# ROK1 – ATP-dependent RNA helicase ROK1, Saccharomyces cerevisiae

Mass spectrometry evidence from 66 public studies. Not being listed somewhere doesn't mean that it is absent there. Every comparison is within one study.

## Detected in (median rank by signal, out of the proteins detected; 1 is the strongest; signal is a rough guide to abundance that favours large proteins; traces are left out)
• cultured cells: no. 1300 of 3500 (53 studies, middle half 1000 to 1700)

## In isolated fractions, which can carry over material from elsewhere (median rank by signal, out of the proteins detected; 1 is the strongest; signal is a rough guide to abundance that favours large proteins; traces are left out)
• cultured cells, chromatin: no. 250 of 4300 (2 studies, 160 to 340)
• cultured cells, nucleus: no. 330 of 3400 (2 studies, 320 to 340)
• cultured cells, 78,000 g pellet: no. 480 of 2800 (1 study)
• cultured cells, crude membranes: no. 610 of 3500 (1 study)
• cultured cells, ribosomes: no. 480 of 1900 (1 study)
• cultured cells, insoluble fraction: no. 800 of 3000 (2 studies, 740 to 860)
• cultured cells, 24,000 g pellet: no. 980 of 3400 (1 study)

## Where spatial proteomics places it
• nucleus: yeast cells

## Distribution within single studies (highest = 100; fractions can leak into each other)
• fractions of cultured cells: crude membranes 100, ER membranes, Rtn1 immunoisolation 67, carbonate-washed membranes 64, whole 55
• fractions of cultured cells: 78,000 g pellet 100, 24,000 g pellet 50, 1,000 g pellet 31, 12,000 g pellet 30, down to 6,000 g pellet 20

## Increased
• two-compartment scale-down system with glucose gradients vs single well-mixed chemostat [glucose-limited chemostat cultures of Saccharomyces cerevisiae CEN.PK113-7D]: 1.8x (n=18)
• 2 h recovery vs YPE growth, wild type [Saccharomyces cerevisiae cells]: 2x (n=3)
• strain YSy764 vs wild-type BY4741, both in SC medium [Saccharomyces cerevisiae cells]: 1.6x (n=3)

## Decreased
• tunicamycin (4 h) vs untreated [wild-type Saccharomyces cerevisiae cells grown in SCD medium]: 2.7x (n=4)
• tunicamycin (4 h) vs untreated, in rpn4 deletion cells [wild-type Saccharomyces cerevisiae cells grown in SCD medium]: 1.8x (n=4)
• 46 °C for 30 min vs 25 °C [soluble fraction of Saccharomyces cerevisiae cultures]: quantified only in 25 °C (n=3)
• ups1Δ vs wild type [Saccharomyces cerevisiae cells grown in synthetic complete glucose medium]: 1.5x (n=4)
• Zeocin vs untreated, in wild-type cells [chromatin fraction of alpha-factor G1-arrested Saccharomyces cerevisiae cells]: 2.1x (n=3)
• 37 °C for 60 min vs 25 °C, Hsf1-depleted Msn2/4-deleted cells [Saccharomyces cerevisiae cells]: 1.6x (n=3)
• 42 °C for 60 min vs 25 °C, Hsf1-depleted Msn2/4-deleted cells [Saccharomyces cerevisiae cells]: 2.2x (n=3)
• 10 h vs 0 h in sporulation medium [diploid SK1 budding yeast cells]: 1.5x (n=3)
• 8 mM DTT (2 h) vs untreated [whole-cell homogenate of Saccharomyces cerevisiae (strain SSY122) cells grown in SCD medium]: 1.6x (n=3)
• 2 ug/ml tunicamycin (3 h) vs untreated [whole-cell homogenate of Saccharomyces cerevisiae (strain SSY122) cells grown in SCD medium]: 1.6x (n=3)
• ethanol vs glucose as carbon source, wild type [Saccharomyces cerevisiae cells]: 3.5x (n=4)

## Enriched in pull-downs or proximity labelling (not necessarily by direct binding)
• telomeric DNA bait vs control DNA bait pull-down [pull-downs with DNA baits from soluble protein extracts of wild-type Saccharomyces cerevisiae cells]: 2.1x (n=4)
• eGFP-Atg8 pull-down (wild-type Ede1) vs untagged control [anti-GFP pull-downs from rapamycin-treated Saccharomyces cerevisiae cells]: 5.9x (n=4)
• eGFP-Atg8 pull-down (Ede1 AIM mutant) vs untagged control [anti-GFP pull-downs from rapamycin-treated Saccharomyces cerevisiae cells]: 8.6x (n=4)
• Hsp78-GFP pull-down vs control pull-down [anti-GFP pull-downs from Saccharomyces cerevisiae cells grown in galactose medium]: quantified only in WT Hsp78-GFP (n=4)
• Prp43-TAP pull-down vs untagged control pull-down [TAP pull-downs from Saccharomyces cerevisiae BY4741 cells grown in YPD]: quantified only in Prp43-TAP (n=4)
• Pwp2-GFP pull-down vs GFP alone, both with empty vector [GFP-Trap pull-downs from baker's yeast cells]: quantified only in Pwp2 ev (n=4)
• Pwp2-GFP pull-down vs GFP alone, both with b2-DHFR clogger induced [GFP-Trap pull-downs from baker's yeast cells]: 120x (n=4)
• Utp18-GFP pull-down vs GFP alone, both with empty vector [GFP-Trap pull-downs from baker's yeast cells]: quantified only in Utp18 ev (n=4)
• Utp18-GFP pull-down vs GFP alone, both with b2-DHFR clogger induced [GFP-Trap pull-downs from baker's yeast cells]: 65x (n=4)

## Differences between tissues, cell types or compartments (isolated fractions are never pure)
• pellet vs supernatant fraction, unstressed [high-speed sedimentation fractions of cross-linked lysate of Saccharomyces cerevisiae cells expressing Myc-tagged Tpk3]: 4.8x higher (n=3)
• Elo3-isolated ER membranes vs whole cell lysate [Saccharomyces cerevisiae cells expressing Elo3 bait grown in SCD complete medium]: 1.3x higher (n=3)

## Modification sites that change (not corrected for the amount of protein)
• S43 phosphorylation (P45818): rapamycin for 1 h vs untreated, in npr1 deletion cells [Saccharomyces cerevisiae cells grown in synthetic dextrose complete medium]: 1.5x lower (n=3)
• S43 phosphorylation (P45818): nitrogen starvation vs exponential growth, wild type [Saccharomyces cerevisiae wild-type cells grown in synthetic dextrose complete medium]: 1.5x lower (n=6)